**SH3 and PX domains 2B (Sh3pxd2b), Rattus norvegicus**

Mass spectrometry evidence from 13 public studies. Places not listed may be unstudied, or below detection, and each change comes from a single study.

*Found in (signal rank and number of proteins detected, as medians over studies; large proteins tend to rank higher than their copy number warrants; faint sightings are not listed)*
- NR8383 cells; no. 990 of 6000 (1 study)
- primitive heart tube; no. 1200 of 7100 (1 study)
- oligodendrocyte precursor cells; no. 1000 of 3400 (1 study)
- spinal cord; no. 1600 of 7100 (1 study)
- bone marrow mesenchymal stromal cells; no. 1900 of 7300 (1 study)
- heart primordium; no. 2200 of 7200 (1 study)
- cardiomyocytes; no. 2000 of 3000 (1 study)
- trigeminal ganglion; no. 2600 of 4800 (1 study)
- neurointermediate lobe of pituitary; no. 3400 of 7400 (2 studies, 2500 to 4300)

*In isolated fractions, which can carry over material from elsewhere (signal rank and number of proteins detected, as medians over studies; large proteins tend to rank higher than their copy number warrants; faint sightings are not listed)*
- L6 myoblasts, membranes; no. 1800 of 6200 (1 study)

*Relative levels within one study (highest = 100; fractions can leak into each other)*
- tumor cell spheroids 100, microvascular fragment spheroids 56, angiotumoroids 46

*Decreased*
- angiotumoroids of primary rat breast tumor cells co-cultured with adipose-derived microvascular fragments in low-attachment culture vs spheroids of primary rat breast tumor cells grown in low-attachment culture | angiotumoroid (tumor cells plus microvascular fragments) vs tumor cell spheroid | 1.9-fold (n=4)

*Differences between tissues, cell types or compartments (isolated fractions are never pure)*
- Rattus norvegicus | cardiac fibroblasts vs cardiomyocytes | 1.7-fold lower (n=3)
- femoral bone tissue of rats | defect callus with scaffold vs contralateral bone, diabetic rats, 21 days | 1.4-fold higher (n=4)

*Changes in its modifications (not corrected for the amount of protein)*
- S396 phosphorylation (D3ZAF9): differentiated rat L6 myotubes | hyperosmotic stress vs untreated | 1.8-fold higher (n=3)
- S448 phosphorylation (D3ZAF9): differentiated rat L6 myotubes | aripiprazole vs untreated | 2.9-fold lower (n=4)